**Hordeum vulgare A0A287PE35 Coatomer subunit gamma**

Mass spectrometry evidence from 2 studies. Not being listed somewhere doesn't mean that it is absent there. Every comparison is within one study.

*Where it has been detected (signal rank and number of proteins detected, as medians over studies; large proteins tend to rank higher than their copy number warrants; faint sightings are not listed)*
* root [rank 570 of 1900 (1 study)]
* shoot [rank 750 of 1800 (1 study)]
* root tip [rank 2200 of 3900 (1 study)]

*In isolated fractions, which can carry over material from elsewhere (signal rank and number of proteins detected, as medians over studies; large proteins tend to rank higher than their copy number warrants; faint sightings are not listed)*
* root tip, chromosome-depleted fraction [rank 800 of 4200 (1 study)]